Title: Ser-Pro-Lys

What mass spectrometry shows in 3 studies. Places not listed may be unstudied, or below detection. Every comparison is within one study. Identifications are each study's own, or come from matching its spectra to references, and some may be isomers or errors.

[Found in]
- jejunum lumen (Homo sapiens) | 1 study
- cecal contents (Mus musculus) | 1 study
- cecal contents (Mus musculus with Eggerthella lenta) | 1 study
- large intestine contents (Mus musculus) | 1 study
- large intestine contents (Mus musculus with Eggerthella lenta) | 1 study
- small intestine contents (Mus musculus) | 1 study
- small intestine contents (Mus musculus with Eggerthella lenta) | 1 study
- small intestine lumen (microbial community with Homo sapiens) | 1 study
- stool (microbial community with Homo sapiens) | 1 study